Caenorhabditis elegans Y116A8C.34a (Peptidyl-prolyl cis-trans isomerase E)

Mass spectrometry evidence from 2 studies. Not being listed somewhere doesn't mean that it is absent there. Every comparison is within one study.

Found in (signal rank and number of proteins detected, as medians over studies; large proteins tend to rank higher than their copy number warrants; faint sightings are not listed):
  L4 larva [no. 2000 of 6000 (1 study)]
  whole body [no. 2100 of 5800 (2 studies, 1700 to 2500)]

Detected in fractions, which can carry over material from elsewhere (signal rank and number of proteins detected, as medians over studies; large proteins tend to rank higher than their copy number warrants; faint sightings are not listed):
  L4 larva, mitochondria [no. 1300 of 5900 (1 study)]